== Dstyk – Dual serine/threonine and tyrosine protein kinase in Mus musculus [Q6XUX1] ==

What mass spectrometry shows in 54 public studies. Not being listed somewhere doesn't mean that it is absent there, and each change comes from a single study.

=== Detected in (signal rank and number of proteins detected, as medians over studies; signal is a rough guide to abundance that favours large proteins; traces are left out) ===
• ovary: #1600 of 7900 (1 study)
• B16 cells: #2100 of 5600 (1 study)
• bone marrow-derived macrophages: #2900 of 7100 (2 studies, 2700 to 3100)
• lung fibroblasts: #3000 of 7100 (1 study)
• B16-F10 cells: #3100 of 7400 (1 study)
• glomeruli: #3600 of 9700 (1 study)
• mini-oocytes: #3100 of 6000 (1 study)
• pancreas: #3600 of 7900 (1 study)
• C2C12 cells: #3600 of 7200 (1 study)
• podocytes: #3700 of 7400 (1 study)
• striatum: #3500 of 6500 (3 studies, 2800 to 3800)
• pancreatic islets: #3400 of 5900 (1 study)
• kidney glomerulus: #4200 of 8800 (1 study)
• retina: #4100 of 7300 (1 study)
• spinal cord neural stem cells: #3500 of 5400 (1 study)
• thoracic aorta: #4300 of 7900 (1 study)
• cortex: #4000 of 6700 (1 study)
• brain: #4200 of 7100 (8 studies, middle half 3500 to 4900)
• hippocampus: #4100 of 6800 (4 studies, 2800 to 5400)
• cancer-associated fibroblasts: #3800 of 5500 (1 study)
• IMG microglial cells: #4800 of 8100 (1 study)
• lung: #4800 of 8000 (2 studies, 3300 to 6300)
• subcutaneous adipose tissue: #5200 of 8700 (1 study)
• bone marrow inflammatory monocytes: #4600 of 6700 (1 study)
• visceral adipose tissue: #5300 of 8700 (1 study)
• kidney: #5700 of 9400 (2 studies, 5400 to 6100)
• embryonic fibroblasts: #5600 of 8800 (3 studies, 5100 to 6100)
• liver: #6400 of 11000 (1 study)
• cerebral cortex: #5800 of 8600 (1 study)
• testis: #6100 of 8900 (2 studies, 4800 to 7300)
• thalamus: #6200 of 8800 (1 study)

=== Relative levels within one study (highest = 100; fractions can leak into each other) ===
• heart 100, skeletal muscle 35, liver 28, kidney 22, down to large intestine 9

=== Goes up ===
• Elp3 knockout vs control, both with 50 nM rapamycin, in mouse EPP2 pancreatic cancer cells with doxycycline-induced Cas9: 1.6x (n=5)
• 50 nM rapamycin (40 h) vs DMSO in Elp3 knockout cells, in mouse EPP2 pancreatic cancer cells with doxycycline-induced Cas9: 1.5x (n=5)
• tirapazamine-resistant subline (kept in 5 µM tirapazamine) vs parental line, in mouse MH22a hepatoma cells: 1.3x (n=3)
• APP NL-G-F knock-in vs wild type, 12 months old, in CD11b-positive microglia isolated from cerebrum of mice: 2.7x (n=3)
• Psmb7 knockout vs ROSA control knockout, both stimulated with LPS, in RAW264.7-Dox-Cas9 mouse macrophage cells with Cas9 induced by doxycycline: 2.1x (n=3)

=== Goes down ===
• 450 mOsm/l medium vs 350 mOsm/l control, both at 37 °C, in quiescent primary lung fibroblasts from mice, grown to confluence in culture: 1.8x (n=2)
• IL-4 and IL-33 vs untreated, in cultured primary mouse mast cells: 1.5x (n=4)
• IgE, IL-4 and IL-33 vs untreated, in cultured primary mouse mast cells: 1.6x (n=4)
• Ndufs4 knockout vs non-targeting control, in allograft tumors of mouse melanoma cells grown in C57BL/6 mice: 1.4x (n=4)
• LPS vs untreated, in ROSA control knockout cells, in RAW264.7-Dox-Cas9 mouse macrophage cells with Cas9 induced by doxycycline: 2.2x (n=3)
• zygotene vs leptotene spermatocytes, in sorted male germ cells from mouse testis: 2.8x (n=3)

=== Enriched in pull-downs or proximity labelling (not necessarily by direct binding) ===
• LysoTag lysosome IP vs mock IP, wild-type VPS35, in anti-HA pull-downs from immortalized mouse embryonic fibroblasts: 8.1x (n=6)
• LysoTag lysosome IP vs mock IP, VPS35 D620N, in anti-HA pull-downs from immortalized mouse embryonic fibroblasts: 9.6x (n=6)
• Biotin-pd7SK pull-down vs scrambled Biotin-scr control, in streptavidin pull-downs with biotinylated RNA oligonucleotides from lysate of mouse NSC-34 cells: quantified only in 7SK pull-down (n=3)
• Anxa1-Cre APEX2 pull-down vs Cre-negative control, Lrrk2 G2019S vehicle, in streptavidin pull-downs of APEX2-biotinylated proteins from the substantia nigra pars compacta of adult mice with Anxa1-Cre-targeted dopamine neurons: quantified only in G2019S vehicle (n=3)

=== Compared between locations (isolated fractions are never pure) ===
• dorsal spinal cord vs dorsal root ganglia, in Mus musculus: 2.2x higher (n=6)
• kidney vs brain, in Mus musculus: 1.4x lower (n=2)
• liver vs brain, in Mus musculus: 1.6x lower (n=2)